gclm (GCS light chain), Danio rerio [A0A8M3AUZ9]

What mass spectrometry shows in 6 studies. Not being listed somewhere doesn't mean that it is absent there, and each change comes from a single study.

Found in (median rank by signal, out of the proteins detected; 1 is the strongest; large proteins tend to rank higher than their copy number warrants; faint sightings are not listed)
  atrium — #1600 of 5300 (1 study)
  ventricle — #2100 of 5000 (1 study)
  larva — #2600 of 6000 (1 study)
  PAC2 cells — #2900 of 6400 (1 study)
  larval trunk — #3700 of 5700 (1 study)
  embryo — #5200 of 7700 (1 study)

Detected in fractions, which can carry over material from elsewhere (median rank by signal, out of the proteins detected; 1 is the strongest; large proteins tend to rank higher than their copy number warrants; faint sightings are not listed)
  lens, cortex — #360 of 1600 (1 study)

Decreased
  day 28 (late stationary phase) vs day 4 (early exponential phase) [zebrafish PAC2 embryonic cell line cultured cells]: 1.7× (n=3)

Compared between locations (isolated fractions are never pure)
  lens nucleus vs lens cortex [lens of adult wild-type AB zebrafish]: 4.8× lower (n=3)